**Mus musculus Rsrc1 (Serine/Arginine-related protein 53)**

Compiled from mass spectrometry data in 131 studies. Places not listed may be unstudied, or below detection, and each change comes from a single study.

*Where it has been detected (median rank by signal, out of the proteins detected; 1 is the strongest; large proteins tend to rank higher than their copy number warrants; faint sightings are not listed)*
• colon epithelium (Mus musculus with Citrobacter rodentium) [no. 2000 of 6300 (1 study)]
• bone marrow inflammatory monocytes [no. 2400 of 6700 (1 study)]
• Hepa 1-6 cells [no. 2100 of 4500 (1 study)]
• lung adenocarcinoma cells [no. 2400 of 5500 (1 study)]
• microglia [no. 2800 of 7000 (5 studies, 2600 to 5800)]
• naive CD8+ T cells [no. 2200 of 4300 (1 study)]
• spleen T cells [no. 2000 of 3300 (1 study)]
• preMegE bone marrow progenitors [no. 2300 of 4200 (1 study)]
• natural killer cells [no. 2500 of 4600 (1 study)]
• peritoneal macrophages [no. 3000 of 6800 (1 study)]
• T cells [no. 3100 of 6800 (2 studies, 2800 to 3400)]
• spinal cord stem cell cultures [no. 3300 of 7700 (1 study)]
• round spermatids [no. 3000 of 6100 (2 studies, 2800 to 3200)]
• astrocytes [no. 3100 of 6200 (1 study)]
• preCFU-E bone marrow progenitors [no. 2600 of 4400 (1 study)]
• B16-F10 cells [no. 3400 of 7400 (1 study)]
• embryonic stem cells [no. 2900 of 5200 (13 studies, middle half 2700 to 4200)]
• splenic red pulp macrophages [no. 3300 of 6400 (1 study)]
• Th17 cells [no. 3200 of 6000 (1 study)]
• colon epithelial cells [no. 3400 of 6800 (3 studies, 3000 to 5200)]
• blood progenitor cells [no. 4000 of 8300 (1 study)]
• embryo head [no. 3900 of 7400 (1 study)]
• retina [no. 3800 of 6900 (2 studies, 3700 to 4000)]
• CD4+ T cells [no. 3700 of 6600 (6 studies, 3200 to 4900)]
• hepatocytes [no. 3900 of 7100 (2 studies, 3400 to 4400)]
• activated splenocytes [no. 3300 of 5000 (1 study)]
• mast cells [no. 3800 of 6600 (1 study)]
• marginal zone B cells [no. 3300 of 4900 (1 study)]
• splenic marginal zone B cells [no. 3300 of 4900 (1 study)]
• embryonic fibroblasts [no. 3900 of 6800 (7 studies, 3000 to 5400)]
• spermatogonia [no. 4000 of 7300 (1 study)]
• immortalized bone marrow-derived macrophages [no. 3700 of 6300 (1 study)]
• spermatocytes [no. 4000 of 7000 (1 study)]
• MH22a cells [no. 3800 of 6300 (1 study)]
• pluripotent stem cells [no. 4000 of 7000 (1 study)]
• hepatoma cells [no. 4400 of 8600 (1 study)]
• spleen [no. 4500 of 8600 (2 studies, 3900 to 5000)]
• lymph node T cells [no. 4100 of 7000 (1 study)]
• lung [no. 4000 of 6600 (3 studies, 3000 to 6000)]
• spinal cord macrophages [no. 4500 of 8400 (1 study)]
• hematopoietic progenitor cells [no. 4000 of 6600 (1 study)]
• liver [no. 3900 of 6300 (8 studies, middle half 3200 to 4900)]
• cortical neurons [no. 3800 of 6000 (3 studies, 3000 to 5800)]
• MutuDC cells [no. 4000 of 6400 (1 study)]
• Ba/F3 cells [no. 3800 of 5700 (1 study)]
• ovary [no. 4400 of 7900 (1 study)]
• muscle stem cells [no. 4100 of 6900 (1 study)]
• BV-2 cells [no. 4500 of 8100 (1 study)]
• cytotoxic T cells [no. 4100 of 6800 (3 studies, 3900 to 4400)]
• CD8+ T cells [no. 4200 of 6800 (7 studies, 2700 to 4700)]
• blood myeloid cells [no. 3900 of 6000 (1 study)]
• skin fibroblasts [no. 3700 of 5400 (1 study)]
• AML cells [no. 3800 of 5600 (1 study)]
• ML-1 cells [no. 4300 of 7000 (1 study)]
• glomerulus [no. 4400 of 7400 (2 studies, 4300 to 4600)]
• BMA3.1A7 cells [no. 3900 of 5500 (1 study)]
• B cells [no. 4300 of 6800 (2 studies, 4000 to 4500)]
• fibroblasts [no. 4700 of 7900 (1 study)]
• pancreatic cancer cells [no. 4500 of 7100 (1 study)]
• E0771 cells [no. 4200 of 6000 (1 study)]
• activated B cells [no. 4800 of 7800 (2 studies, 4100 to 5500)]
• bone marrow-derived macrophages [no. 4800 of 7800 (3 studies, 3500 to 4900)]
• femur [no. 4300 of 6200 (1 study)]
• MIN6 cells [no. 5100 of 8300 (1 study)]
• testis [no. 4700 of 7200 (2 studies, 4100 to 5400)]
• thymus [no. 5000 of 8000 (1 study)]
• Th2 cells [no. 4800 of 7200 (1 study)]
• IMG microglial cells [no. 5200 of 8100 (1 study)]
• kidney [no. 5200 of 8200 (2 studies, 3300 to 7100)]
• somites [no. 5000 of 7500 (1 study)]
• lung fibroblasts [no. 4900 of 7100 (1 study)]
• brain [no. 5700 of 9400 (3 studies, 3900 to 6700)]
• anterior presomitic mesoderm [no. 5400 of 7800 (1 study)]
• colon [no. 6000 of 9400 (2 studies)]
• thalamus [no. 6100 of 8800 (1 study)]

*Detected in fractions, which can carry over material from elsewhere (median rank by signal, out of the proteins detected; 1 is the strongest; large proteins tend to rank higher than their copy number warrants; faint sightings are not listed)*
• liver, pericentric heterochromatin [no. 520 of 2100 (1 study)]
• embryonic stem cells, chromatin [no. 1100 of 5400 (2 studies, 830 to 1400)]
• pluripotent stem cells, chromatin [no. 1100 of 5600 (1 study)]
• embryonic stem cells, nucleus [no. 2000 of 6700 (1 study)]

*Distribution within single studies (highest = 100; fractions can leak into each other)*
• microglia 100, BV-2 cells 27, cultured microglia 7
• fractions of neural stem cells: nucleus 100, whole 38, cytosol 33

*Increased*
• primary B cells from mouse lymph nodes, activated in culture; rapamycin vs no rapamycin, both with anti-IgM + anti-CD40 + IL-4: 1.9× (n=3)
• primary B cells from mouse lymph nodes; activated vs naive: 1.7× (n=3)
• intestinal epithelial cells isolated from the colon of mice; wild-type Citrobacter rodentium infection vs uninfected: 1.5× (n=2)
• liver of mice; CDAHFD vs regular chow: 2× (n=6)
• right ventricle of mice; Pkp2 conditional knockout vs control: 1.5× (n=5)
• sorted male germ cells from mouse testis; early pachytene vs zygotene spermatocytes: 1.5× (n=3)

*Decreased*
• sorted CD45-intermediate B220-intermediate IgM-negative pro- and pre-B cell precursors from bone marrow of mice; leukemia with heterozygous mutant IL7R vs control pro/pre-B cells: 1.6× (n=3)
• primary CD4+ T cells from mice transduced with an empty vector; CD3/CD28 activation for 48 h vs non-stimulated, empty vector: 1.6× (n=4)
• CD8+ T cells from wild-type mice; CD3/CD28 stimulation for 48 h vs not stimulated, Foxk1 knockout: 1.8× (n=4)
• immortalized mouse macrophages (wild type); LPS (6 h) vs untreated: 2.9× (n=3)
• immortalized mouse macrophages (wild type); LPS (24 h) vs untreated: 5.1× (n=3)
• primary hepatocytes isolated from liver of adult male C57BL/6NTac mice and 2D-cultured vs liver of adult male C57BL/6NTac mice; 24 h 2D culture of primary hepatocytes vs whole liver: 4× (n=8)
• sorted male germ cells from mouse testis; early diplotene vs late pachytene spermatocytes: 1.5× (n=3)

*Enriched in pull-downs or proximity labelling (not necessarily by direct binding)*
• ChIP pull-downs of crosslinked chromatin from mouse liver; TRF2 ChIP vs IgG ChIP: quantified only in TRF2 ChIP (n=4)
• RIME antibody pull-downs from mouse Neuro-2a cells; anti-ARGLU1 pull-down vs IgG, both vehicle-treated: quantified only in ARGLU1 vehicle (n=2)

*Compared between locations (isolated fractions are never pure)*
• mouse neural stem cells; nucleus vs whole cell input: 2.7× higher (n=4)
• mouse neural stem cells; nucleus vs cytosol: 3× higher (n=4)

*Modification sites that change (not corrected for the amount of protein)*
• S167 phosphorylation (Q9DBU6): hippocampus of adult male C57BL/6N mice; pilocarpine-induced status epilepticus vs mock treatment, both 4 h after, diazepam given to both: 2.8× higher (n=4)
• T8 phosphorylation (Q9DBU6): mouse Ba/F3 pro-B cells expressing JAK2; JAK2 V617F vs wild-type JAK2, both untreated: quantified only in V617F untreated (n=4)